**PRR33 (Proline-rich protein 33), Homo sapiens**

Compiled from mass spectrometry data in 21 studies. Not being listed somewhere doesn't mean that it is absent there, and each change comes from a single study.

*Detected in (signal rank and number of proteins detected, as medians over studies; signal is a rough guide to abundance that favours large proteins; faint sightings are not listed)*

  skeletal muscle fibers	#650 of 2300 (6 studies, 430 to 1800)
  type 2 skeletal muscle fibers	#840 of 1900 (1 study)
  skeletal muscle	#970 of 2300 (12 studies, middle half 860 to 1200)
  soleus muscle	#1700 of 4700 (2 studies, 1200 to 2100)
  type 1 skeletal muscle fibers	#1100 of 1900 (1 study)
  muscle-tendon tissue	#1800 of 3000 (1 study)

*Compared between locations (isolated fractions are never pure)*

  type II vs type I fibers, before training [Homo sapiens skeletal muscle]: 1.8× higher (n=12)
  fast-twitch vs slow-twitch fibers, before training [Homo sapiens skeletal muscle fibers]: 1.8× higher (n=5)